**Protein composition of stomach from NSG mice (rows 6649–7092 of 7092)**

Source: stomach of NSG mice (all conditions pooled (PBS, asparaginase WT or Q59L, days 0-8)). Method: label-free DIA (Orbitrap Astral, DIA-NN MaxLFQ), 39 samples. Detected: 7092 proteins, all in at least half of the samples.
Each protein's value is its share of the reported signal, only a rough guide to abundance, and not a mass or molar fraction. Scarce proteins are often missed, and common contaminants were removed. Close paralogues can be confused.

  Cracr2b	5.6 ppm, detected in 26 of 39
  Stk17b	5.6 ppm, detected in 30 of 39
  Tmcc1	5.6 ppm, detected in 25 of 39
  Pex13	5.6 ppm, detected in 23 of 39
  Ube2j2	5.6 ppm, detected in 27 of 39
  Rasl12	5.6 ppm, detected in 29 of 39
  Mthfd2	5.6 ppm, detected in 21 of 39
  Pfdn4	5.6 ppm, detected in 27 of 39
  Rgs12	5.6 ppm, detected in 25 of 39
  Atm	5.5 ppm, detected in 30 of 39
  Yeats4	5.5 ppm, detected in 30 of 39
  Lrrc8d	5.5 ppm, detected in 28 of 39
  Nmnat3	5.5 ppm, detected in 30 of 39
  Ccdc117	5.5 ppm, detected in 30 of 39
  Kdm5a	5.5 ppm, detected in 28 of 39
  Pfkfb4	5.5 ppm, detected in 23 of 39
  Trmt44	5.5 ppm, detected in 28 of 39
  Ddx28	5.4 ppm, detected in 32 of 39
  Usf2	5.4 ppm, detected in 22 of 39
  Cfd	5.4 ppm, detected in 21 of 39
  Cep131	5.4 ppm, detected in 29 of 39
  Pex11b	5.4 ppm, detected in 29 of 39
  Csnk1e	5.4 ppm, detected in 23 of 39
  Srebf2	5.4 ppm, detected in 29 of 39
  C9orf72	5.4 ppm, detected in 28 of 39
  Cep350	5.4 ppm, detected in 22 of 39
  Ark2n	5.4 ppm, detected in 29 of 39
  Naa30	5.4 ppm, detected in 23 of 39
  Cadps2	5.4 ppm, detected in 28 of 39
  Arap3	5.4 ppm, detected in 21 of 39
  Srfbp1	5.4 ppm, detected in 24 of 39
  Mthfr	5.4 ppm, detected in 37 of 39
  Apobec3	5.4 ppm, detected in 20 of 39
  Ifrd2	5.4 ppm, detected in 22 of 39
  Kdm1b	5.3 ppm, detected in 32 of 39
  Glt8d1	5.3 ppm, detected in 32 of 39
  Cactin	5.3 ppm, detected in 29 of 39
  Btbd9	5.3 ppm, detected in 35 of 39
  Tbc1d22b	5.3 ppm, detected in 30 of 39
  Ugt2b35	5.3 ppm, detected in 22 of 39
  Stau2	5.3 ppm, detected in 30 of 39
  Atp7b	5.3 ppm, detected in 26 of 39
  Mrps18c	5.3 ppm, detected in 24 of 39
  Eloa	5.3 ppm, detected in 29 of 39
  Iqcb1	5.3 ppm, detected in 33 of 39
  Ankrd40	5.3 ppm, detected in 25 of 39
  Cptp	5.3 ppm, detected in 23 of 39
  AW551984	5.3 ppm, detected in 27 of 39
  Parn	5.3 ppm, detected in 22 of 39
  Sgf29	5.3 ppm, detected in 28 of 39
  Sdad1	5.3 ppm, detected in 24 of 39
  Glyctk	5.2 ppm, detected in 21 of 39
  Dnase1	5.2 ppm, detected in 21 of 39
  Tp63	5.2 ppm, detected in 21 of 39
  Mfsd8	5.2 ppm, detected in 23 of 39
  Sipa1l2	5.2 ppm, detected in 28 of 39
  Pard6b	5.2 ppm, detected in 22 of 39
  Rxrb	5.1 ppm, detected in 26 of 39
  Ankrd52	5.1 ppm, detected in 24 of 39
  Pm20d2	5.1 ppm, detected in 27 of 39
  Kif5c	5.1 ppm, detected in 31 of 39
  Nme4	5.1 ppm, detected in 27 of 39
  Snca	5.1 ppm, detected in 37 of 39
  Pex7	5.1 ppm, detected in 22 of 39
  Lyst	5.1 ppm, detected in 31 of 39
  Pag1	5.1 ppm, detected in 25 of 39
  Rrp15	5.1 ppm, detected in 21 of 39
  Slc27a3	5.1 ppm, detected in 20 of 39
  Pla2r1	5.1 ppm, detected in 26 of 39
  Arhgef15	5.1 ppm, detected in 21 of 39
  Zfpm1	5.1 ppm, detected in 28 of 39
  Map3k3	5 ppm, detected in 30 of 39
  Myo9a	5 ppm, detected in 25 of 39
  Lgr4	5 ppm, detected in 23 of 39
  Sgsh	5 ppm, detected in 26 of 39
  Smc6	5 ppm, detected in 24 of 39
  Traf2	5 ppm, detected in 21 of 39
  2700097O09Rik	5 ppm, detected in 23 of 39
  Pnisr	5 ppm, detected in 29 of 39
  Gemin6	5 ppm, detected in 31 of 39
  Acvrl1	5 ppm, detected in 27 of 39
  Aff4	5 ppm, detected in 22 of 39
  Mtmr14	5 ppm, detected in 32 of 39
  Ift70a2	5 ppm, detected in 27 of 39
  Nup42	5 ppm, detected in 32 of 39
  Amz2	4.9 ppm, detected in 24 of 39
  Tmem201	4.9 ppm, detected in 26 of 39
  Dennd11	4.9 ppm, detected in 20 of 39
  Nacc1	4.9 ppm, detected in 23 of 39
  Slc35b3	4.9 ppm, detected in 21 of 39
  Armcx2	4.9 ppm, detected in 33 of 39
  Bag4	4.9 ppm, detected in 23 of 39
  Rin3	4.9 ppm, detected in 25 of 39
  Rpp25	4.9 ppm, detected in 30 of 39
  Ift172	4.9 ppm, detected in 23 of 39
  Naa80	4.9 ppm, detected in 25 of 39
  Cmc2	4.9 ppm, detected in 26 of 39
  Ephb4	4.9 ppm, detected in 28 of 39
  Amotl2	4.9 ppm, detected in 31 of 39
  Wasf3	4.9 ppm, detected in 25 of 39
  Cacnb3	4.9 ppm, detected in 31 of 39
  Tsen2	4.9 ppm, detected in 32 of 39
  Usp40	4.9 ppm, detected in 28 of 39
  Map4k2	4.9 ppm, detected in 28 of 39
  Smg5	4.9 ppm, detected in 26 of 39
  Grk5	4.9 ppm, detected in 27 of 39
  Swi5	4.9 ppm, detected in 32 of 39
  Fat2	4.9 ppm, detected in 21 of 39
  Afap1l2	4.9 ppm, detected in 33 of 39
  F5	4.8 ppm, detected in 27 of 39
  Fkbpl	4.8 ppm, detected in 32 of 39
  Crip2	4.8 ppm, detected in 25 of 39
  Spout1	4.8 ppm, detected in 25 of 39
  Nol8	4.8 ppm, detected in 31 of 39
  Odf2	4.8 ppm, detected in 25 of 39
  Diras2	4.8 ppm, detected in 21 of 39
  Ncapg	4.8 ppm, detected in 29 of 39
  Rac2	4.8 ppm, detected in 25 of 39
  Ugt8	4.8 ppm, detected in 22 of 39
  Phax	4.8 ppm, detected in 27 of 39
  Ythdc1	4.7 ppm, detected in 23 of 39
  Coil	4.7 ppm, detected in 28 of 39
  Ell	4.7 ppm, detected in 23 of 39
  Ticam1	4.7 ppm, detected in 26 of 39
  Peds1	4.7 ppm, detected in 23 of 39
  Itgal	4.7 ppm, detected in 20 of 39
  N4bp3	4.7 ppm, detected in 20 of 39
  Map2k5	4.7 ppm, detected in 23 of 39
  Cela2a	4.7 ppm, detected in 29 of 39
  Tnrc6a	4.7 ppm, detected in 26 of 39
  Calb2	4.7 ppm, detected in 20 of 39
  Q9CWU4 UPF0690 protein C1orf52 homolog	4.7 ppm, detected in 22 of 39
  Tk1	4.7 ppm, detected in 21 of 39
  Aplf	4.7 ppm, detected in 21 of 39
  Hk3	4.7 ppm, detected in 25 of 39
  Rgl1	4.6 ppm, detected in 25 of 39
  Ccnt2	4.6 ppm, detected in 29 of 39
  Taf5l	4.6 ppm, detected in 24 of 39
  Mtcl2	4.6 ppm, detected in 30 of 39
  Gpatch1	4.6 ppm, detected in 21 of 39
  Klhl11	4.6 ppm, detected in 27 of 39
  Rarres2	4.6 ppm, detected in 21 of 39
  Hsd17b6	4.6 ppm, detected in 23 of 39
  Eeig1	4.6 ppm, detected in 26 of 39
  Trpm7	4.6 ppm, detected in 25 of 39
  Proc	4.6 ppm, detected in 28 of 39
  Fam76b	4.6 ppm, detected in 28 of 39
  Myo15b	4.6 ppm, detected in 21 of 39
  Dtnb	4.6 ppm, detected in 25 of 39
  Usp53	4.6 ppm, detected in 21 of 39
  Surf2	4.6 ppm, detected in 26 of 39
  Tmem129	4.6 ppm, detected in 26 of 39
  Slx9	4.6 ppm, detected in 25 of 39
  Rnpc3	4.6 ppm, detected in 25 of 39
  Dnmbp	4.6 ppm, detected in 31 of 39
  Kansl3	4.6 ppm, detected in 25 of 39
  Ccpg1	4.6 ppm, detected in 21 of 39
  Hax1	4.6 ppm, detected in 20 of 39
  Celf2	4.5 ppm, detected in 27 of 39
  Ap4b1	4.5 ppm, detected in 26 of 39
  Kif2c	4.5 ppm, detected in 20 of 39
  Znhit2	4.5 ppm, detected in 25 of 39
  Mtfmt	4.5 ppm, detected in 22 of 39
  Wdr5	4.5 ppm, detected in 21 of 39
  Zmym4	4.5 ppm, detected in 24 of 39
  Adgrg2	4.5 ppm, detected in 27 of 39
  Ntpcr	4.5 ppm, detected in 23 of 39
  Atg4b	4.5 ppm, detected in 28 of 39
  Nagpa	4.5 ppm, detected in 25 of 39
  Misp3	4.5 ppm, detected in 20 of 39
  Rpp38	4.5 ppm, detected in 24 of 39
  Perm1	4.5 ppm, detected in 26 of 39
  Hells	4.4 ppm, detected in 21 of 39
  Tlcd4	4.4 ppm, detected in 22 of 39
  Znf185	4.4 ppm, detected in 20 of 39
  Casp2	4.4 ppm, detected in 28 of 39
  Trim30a	4.4 ppm, detected in 21 of 39
  Sumo3	4.4 ppm, detected in 25 of 39
  Tango6	4.4 ppm, detected in 25 of 39
  Rapgef6	4.4 ppm, detected in 38 of 39
  Atat1	4.4 ppm, detected in 24 of 39
  Abca5	4.4 ppm, detected in 24 of 39
  Nrip2	4.4 ppm, detected in 27 of 39
  Phf10	4.4 ppm, detected in 27 of 39
  Pphln1	4.3 ppm, detected in 21 of 39
  Uhrf1	4.3 ppm, detected in 24 of 39
  Pnma8b	4.3 ppm, detected in 25 of 39
  Pnpla7	4.3 ppm, detected in 22 of 39
  Znf148	4.3 ppm, detected in 22 of 39
  Cnot8	4.3 ppm, detected in 20 of 39
  Syt8	4.3 ppm, detected in 20 of 39
  Polr2j	4.3 ppm, detected in 26 of 39
  Dlc1	4.3 ppm, detected in 23 of 39
  Epcam	4.3 ppm, detected in 23 of 39
  Fam76a	4.3 ppm, detected in 25 of 39
  Col8a1	4.3 ppm, detected in 26 of 39
  Pdf	4.3 ppm, detected in 21 of 39
  Nlgn2	4.3 ppm, detected in 31 of 39
  Klhdc7a	4.3 ppm, detected in 21 of 39
  Agtpbp1	4.2 ppm, detected in 29 of 39
  Clmp	4.2 ppm, detected in 27 of 39
  Tnfaip8l2	4.2 ppm, detected in 25 of 39
  Zeb2	4.2 ppm, detected in 26 of 39
  Parp2	4.2 ppm, detected in 22 of 39
  Tbxas1	4.2 ppm, detected in 22 of 39
  Szt2	4.2 ppm, detected in 27 of 39
  Fmn1	4.2 ppm, detected in 28 of 39
  Inpp4b	4.2 ppm, detected in 27 of 39
  Glt28d2	4.2 ppm, detected in 35 of 39
  Jpt1	4.2 ppm, detected in 20 of 39
  Eya3	4.2 ppm, detected in 24 of 39
  Plekhm1	4.2 ppm, detected in 20 of 39
  Tmc4	4.2 ppm, detected in 23 of 39
  Taf6l	4.2 ppm, detected in 24 of 39
  Usp38	4.1 ppm, detected in 30 of 39
  Sorcs2	4.1 ppm, detected in 24 of 39
  Kcnj16	4.1 ppm, detected in 23 of 39
  Dut	4.1 ppm, detected in 22 of 39
  Rftn2	4.1 ppm, detected in 20 of 39
  Ccnl1	4.1 ppm, detected in 21 of 39
  Med27	4.1 ppm, detected in 30 of 39
  Rab37	4.1 ppm, detected in 25 of 39
  Fdx2	4.1 ppm, detected in 24 of 39
  Gp1ba	4.1 ppm, detected in 21 of 39
  Reep1	4.1 ppm, detected in 27 of 39
  Cdh3	4.1 ppm, detected in 28 of 39
  Iqgap3	4.1 ppm, detected in 21 of 39
  R3hdm2	4.1 ppm, detected in 24 of 39
  Negr1	4.1 ppm, detected in 27 of 39
  Orc5	4.1 ppm, detected in 28 of 39
  Txnrd3	4.1 ppm, detected in 20 of 39
  Rhod	4 ppm, detected in 27 of 39
  Rnf121	4 ppm, detected in 24 of 39
  Plpp1	4 ppm, detected in 24 of 39
  Cry2	4 ppm, detected in 22 of 39
  Phrf1	4 ppm, detected in 25 of 39
  Nsun5	4 ppm, detected in 30 of 39
  Q91WE4 UPF0729 protein C18orf32 homolog	4 ppm, detected in 22 of 39
  Ephb2	4 ppm, detected in 20 of 39
  Tmem41a	4 ppm, detected in 20 of 39
  Tasp1	4 ppm, detected in 26 of 39
  Dxo	3.9 ppm, detected in 20 of 39
  Ncapg2	3.9 ppm, detected in 23 of 39
  TCAIM	3.9 ppm, detected in 23 of 39
  Fkbp8	3.9 ppm, detected in 24 of 39
  Atrnl1	3.9 ppm, detected in 24 of 39
  Mapk8	3.9 ppm, detected in 20 of 39
  Tfcp2	3.9 ppm, detected in 22 of 39
  Pmvk	3.9 ppm, detected in 23 of 39
  Trim41	3.9 ppm, detected in 23 of 39
  Wbp4	3.9 ppm, detected in 20 of 39
  Rab28	3.9 ppm, detected in 21 of 39
  Gon4l	3.9 ppm, detected in 22 of 39
  Caskin1	3.9 ppm, detected in 23 of 39
  Morf4l1	3.9 ppm, detected in 27 of 39
  Sesn3	3.8 ppm, detected in 23 of 39
  Gcg	3.8 ppm, detected in 20 of 39
  Lrrc41	3.8 ppm, detected in 24 of 39
  Tgs1	3.8 ppm, detected in 22 of 39
  Plekhh2	3.8 ppm, detected in 23 of 39
  Samd1	3.8 ppm, detected in 23 of 39
  Dgke	3.8 ppm, detected in 26 of 39
  mt-Nd2	3.8 ppm, detected in 21 of 39
  Flt4	3.8 ppm, detected in 21 of 39
  Adamtsl5	3.8 ppm, detected in 20 of 39
  Cbfb	3.8 ppm, detected in 24 of 39
  Pdk4	3.7 ppm, detected in 20 of 39
  Vsig10	3.7 ppm, detected in 20 of 39
  Utp3	3.7 ppm, detected in 25 of 39
  Idnk	3.7 ppm, detected in 23 of 39
  Dram2	3.7 ppm, detected in 20 of 39
  Tgtp2/Tgtp1	3.7 ppm, detected in 21 of 39
  Reep2	3.7 ppm, detected in 21 of 39
  Cdh6	3.7 ppm, detected in 26 of 39
  Arnt	3.7 ppm, detected in 23 of 39
  Acsl6	3.7 ppm, detected in 24 of 39
  Tead1	3.6 ppm, detected in 23 of 39
  Slc28a3	3.6 ppm, detected in 21 of 39
  Sumf1	3.6 ppm, detected in 25 of 39
  Suz12	3.6 ppm, detected in 21 of 39
  Dazap1	3.6 ppm, detected in 23 of 39
  Haus7	3.6 ppm, detected in 20 of 39
  Epx	3.6 ppm, detected in 22 of 39
  Klf13	3.6 ppm, detected in 28 of 39
  Zc3h13	3.6 ppm, detected in 22 of 39
  Dapp1	3.6 ppm, detected in 24 of 39
  Ggps1	3.5 ppm, detected in 23 of 39
  Phldb3	3.5 ppm, detected in 24 of 39
  Rere	3.5 ppm, detected in 20 of 39
  Kdm5c	3.5 ppm, detected in 22 of 39
  Zmym3	3.5 ppm, detected in 21 of 39
  Nde1	3.5 ppm, detected in 24 of 39
  Sh3bp5l	3.5 ppm, detected in 21 of 39
  Zfc3h1	3.5 ppm, detected in 22 of 39
  Abl2	3.5 ppm, detected in 21 of 39
  Gimap8	3.5 ppm, detected in 25 of 39
  Cdkn1c	3.5 ppm, detected in 21 of 39
  Eef2kmt	3.5 ppm, detected in 28 of 39
  Whr1	3.4 ppm, detected in 28 of 39
  Tlk1	3.4 ppm, detected in 25 of 39
  Ctsh	3.4 ppm, detected in 23 of 39
  Fam83d	3.4 ppm, detected in 24 of 39
  Atxn1	3.4 ppm, detected in 25 of 39
  Pyroxd1	3.4 ppm, detected in 24 of 39
  Lpin2	3.4 ppm, detected in 22 of 39
  Grb14	3.4 ppm, detected in 21 of 39
  Polr1b	3.4 ppm, detected in 21 of 39
  Ppp1r9a	3.4 ppm, detected in 22 of 39
  Chmp4c	3.4 ppm, detected in 20 of 39
  Nop16	3.4 ppm, detected in 21 of 39
  Pacc1	3.4 ppm, detected in 23 of 39
  Gprasp1	3.4 ppm, detected in 21 of 39
  Mtrr	3.3 ppm, detected in 22 of 39
  Cgas	3.3 ppm, detected in 21 of 39
  Stk32c	3.3 ppm, detected in 21 of 39
  Lztr1	3.3 ppm, detected in 24 of 39
  Nek3	3.3 ppm, detected in 20 of 39
  Zeb1	3.3 ppm, detected in 22 of 39
  Plch2	3.3 ppm, detected in 20 of 39
  C1ra	3.3 ppm, detected in 20 of 39
  Fhdc1	3.3 ppm, detected in 24 of 39
  Mtss1	3.3 ppm, detected in 22 of 39
  Crtc3	3.2 ppm, detected in 23 of 39
  Chp2	3.2 ppm, detected in 22 of 39
  Nhsl1	3.2 ppm, detected in 20 of 39
  Grem1	3.2 ppm, detected in 25 of 39
  Gdap1l1	3.2 ppm, detected in 25 of 39
  Dennd4a	3.2 ppm, detected in 25 of 39
  Zbtb33	3.2 ppm, detected in 30 of 39
  Slc5a3	3.2 ppm, detected in 20 of 39
  Ctu1	3.2 ppm, detected in 21 of 39
  Cckar	3.2 ppm, detected in 21 of 39
  Bloc1s6	3.1 ppm, detected in 24 of 39
  Tpbg	3.1 ppm, detected in 25 of 39
  Gpsm3	3.1 ppm, detected in 20 of 39
  Tarbp1	3.1 ppm, detected in 22 of 39
  Spag1	3.1 ppm, detected in 20 of 39
  Plekhm2	3.1 ppm, detected in 23 of 39
  Cibar1	3.1 ppm, detected in 26 of 39
  Ogfod1	3.1 ppm, detected in 20 of 39
  Gkap1	3.1 ppm, detected in 20 of 39
  Kank4	3.1 ppm, detected in 22 of 39
  Nfrkb	3.1 ppm, detected in 23 of 39
  Bbs1	3.1 ppm, detected in 24 of 39
  Rnf11	3.1 ppm, detected in 23 of 39
  Nop53	3 ppm, detected in 21 of 39
  Cyp2b9	3 ppm, detected in 24 of 39
  Fchsd1	3 ppm, detected in 23 of 39
  Slc25a44	3 ppm, detected in 24 of 39
  Spns1	3 ppm, detected in 22 of 39
  Scaper	3 ppm, detected in 27 of 39
  Tmtc4	2.9 ppm, detected in 20 of 39
  Zfp512b	2.9 ppm, detected in 21 of 39
  Esf1	2.9 ppm, detected in 22 of 39
  P3h4	2.9 ppm, detected in 23 of 39
  Mpeg1	2.9 ppm, detected in 21 of 39
  Akr1b8	2.9 ppm, detected in 20 of 39
  Xpo6	2.9 ppm, detected in 20 of 39
  Galnt10	2.9 ppm, detected in 21 of 39
  Cnksr1	2.8 ppm, detected in 20 of 39
  Fkrp	2.8 ppm, detected in 20 of 39
  Ttc32	2.8 ppm, detected in 22 of 39
  Tcf20	2.8 ppm, detected in 20 of 39
  Mettl5	2.7 ppm, detected in 21 of 39
  Hmg20b	2.7 ppm, detected in 24 of 39
  Brd1	2.7 ppm, detected in 22 of 39
  Ric1	2.7 ppm, detected in 22 of 39
  Stk11ip	2.7 ppm, detected in 27 of 39
  Tada2b	2.7 ppm, detected in 24 of 39
  St7	2.7 ppm, detected in 20 of 39
  Golph3	2.6 ppm, detected in 23 of 39
  Tdp1	2.6 ppm, detected in 21 of 39
  Mau2	2.6 ppm, detected in 25 of 39
  Uimc1	2.6 ppm, detected in 21 of 39
  Gins3	2.6 ppm, detected in 21 of 39
  Ttf2	2.6 ppm, detected in 20 of 39
  Elf1	2.6 ppm, detected in 22 of 39
  Znf263	2.6 ppm, detected in 21 of 39
  Smap	2.5 ppm, detected in 20 of 39
  Taf11	2.5 ppm, detected in 20 of 39
  Unc119	2.5 ppm, detected in 25 of 39
  Cnnm2	2.5 ppm, detected in 25 of 39
  Tspyl4	2.5 ppm, detected in 22 of 39
  Zfp869	2.5 ppm, detected in 21 of 39
  Gatc	2.5 ppm, detected in 25 of 39
  Ccdc88c	2.4 ppm, detected in 21 of 39
  Rbl2	2.4 ppm, detected in 21 of 39
  Hps5	2.4 ppm, detected in 22 of 39
  Ccnh	2.4 ppm, detected in 20 of 39
  Arhgap45	2.4 ppm, detected in 20 of 39
  Grhl2	2.4 ppm, detected in 20 of 39
  Lrch2	2.4 ppm, detected in 21 of 39
  Itga11	2.4 ppm, detected in 20 of 39
  Map3k6	2.4 ppm, detected in 25 of 39
  Kptn	2.4 ppm, detected in 24 of 39
  Usp46	2.4 ppm, detected in 22 of 39
  Vasn	2.4 ppm, detected in 20 of 39
  Arhgap8	2.3 ppm, detected in 21 of 39
  Ulk1	2.3 ppm, detected in 20 of 39
  Mettl2	2.3 ppm, detected in 22 of 39
  Mga	2.3 ppm, detected in 20 of 39
  Rreb1	2.3 ppm, detected in 24 of 39
  Ctnnd2	2.2 ppm, detected in 20 of 39
  Lnx1	2.2 ppm, detected in 21 of 39
  Bbs7	2.2 ppm, detected in 22 of 39
  Id1	2.2 ppm, detected in 21 of 39
  Kat6a	2.2 ppm, detected in 22 of 39
  Mtcl3	2.2 ppm, detected in 21 of 39
  Dusp28	2.1 ppm, detected in 20 of 39
  Calhm5	2.1 ppm, detected in 23 of 39
  Prkag3	2.1 ppm, detected in 22 of 39
  Adcy7	2.1 ppm, detected in 21 of 39
  Ddx54	2.1 ppm, detected in 25 of 39
  Rfesd	2 ppm, detected in 23 of 39
  Trpc4ap	2 ppm, detected in 20 of 39
  Mvb12b	2 ppm, detected in 20 of 39
  Eva1b	2 ppm, detected in 20 of 39
  Nek1	2 ppm, detected in 21 of 39
  Ddb2	2 ppm, detected in 21 of 39
  Nfya	2 ppm, detected in 22 of 39
  Kmt2a	2 ppm, detected in 24 of 39
  Cdk19	2 ppm, detected in 20 of 39
  Map3k11	2 ppm, detected in 20 of 39
  Aven	1.9 ppm, detected in 22 of 39
  Pik3r2	1.8 ppm, detected in 22 of 39
  Rbm43	1.8 ppm, detected in 20 of 39
  Retreg1	1.8 ppm, detected in 21 of 39
  Kmt2d	1.8 ppm, detected in 20 of 39
  Smg9	1.8 ppm, detected in 21 of 39
  Castor2	1.8 ppm, detected in 21 of 39
  Tgfb2	1.8 ppm, detected in 20 of 39
  Habp4	1.7 ppm, detected in 22 of 39
  Spire2	1.7 ppm, detected in 20 of 39
  Vps13b	1.6 ppm, detected in 21 of 39
  Ddx59	1.5 ppm, detected in 21 of 39
  Tpst1	1.5 ppm, detected in 20 of 39
  Znf668	1.5 ppm, detected in 22 of 39
  Shprh	1.5 ppm, detected in 21 of 39
  Cep68	1.4 ppm, detected in 20 of 39
  Gtf2h1	1.4 ppm, detected in 22 of 39
  Tsc22d2	1.3 ppm, detected in 21 of 39
  Tmem98	1.3 ppm, detected in 20 of 39
  Brpf1	1.2 ppm, detected in 21 of 39
  Slc36a1	0.99 ppm, detected in 20 of 39